# Bos taurus ST13 (Heat shock 70kD protein binding protein)

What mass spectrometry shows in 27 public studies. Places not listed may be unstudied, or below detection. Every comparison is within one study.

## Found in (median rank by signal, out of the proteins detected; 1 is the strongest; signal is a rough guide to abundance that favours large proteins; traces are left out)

submandibular gland [rank 38 of 3100 (1 study)]
myoblasts [rank 66 of 4800 (1 study)]
testis [rank 120 of 4400 (1 study)]
MDBK cells (Bos taurus with Caprine alphaherpesvirus 1) [rank 180 of 3100 (1 study)]
MDBK cells [rank 190 of 3100 (1 study)]
cumulus cells [rank 180 of 2100 (1 study)]
corpus luteum [rank 170 of 1700 (1 study)]
anterior pituitary [rank 260 of 3800 (1 study)]
arcuate nucleus [rank 370 of 4300 (1 study)]
kidney [rank 410 of 5200 (1 study)]
endometrial epithelial cells [rank 330 of 1700 (1 study)]
skeletal muscle [rank 260 of 940 (1 study)]
vitreous humor [rank 290 of 1200 (1 study)]
longissimus thoracis muscle [rank 260 of 600 (1 study)]
rumen epithelium [rank 630 of 3000 (1 study)]
blastocyst [rank 550 of 2200 (2 studies, 490 to 600)]
sperm [rank 580 of 1700 (3 studies, 500 to 620)]
cerebral cortex [rank 500 of 1200 (1 study)]
4-6 cell embryo [rank 610 of 1600 (1 study)]
granulosa cells [rank 1100 of 4100 (1 study)]
8-12 cell embryo [rank 680 of 1600 (1 study)]
embryo [rank 780 of 1700 (1 study)]

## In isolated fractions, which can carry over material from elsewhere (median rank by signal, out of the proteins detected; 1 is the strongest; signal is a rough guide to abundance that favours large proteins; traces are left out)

lens cortex, soluble fraction [rank 94 of 710 (1 study)]
seminal plasma, extracellular vesicles [rank 280 of 1800 (1 study)]
vitreous humor, extracellular vesicles [rank 280 of 970 (1 study)]
lens cortex, insoluble fraction [rank 320 of 1200 (1 study)]
rod outer segments, membranes [rank 540 of 2900 (1 study)]
ovarian medulla, decellularized extracellular matrix [rank 570 of 2200 (1 study)]
uterine fluid, extracellular vesicles [rank 600 of 2100 (1 study)]
oviduct, decellularized extracellular matrix [rank 690 of 2500 (1 study)]

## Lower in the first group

mechanical injury vs uninjured — culture medium of knee articular cartilage explants from 1-2-week-old calves — 1.9-fold (n=3)

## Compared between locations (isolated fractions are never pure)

outer cortex region 2 vs inner cortex — insoluble fraction of lens cortex fiber cells from bovine lenses — 1.5-fold lower (n=4)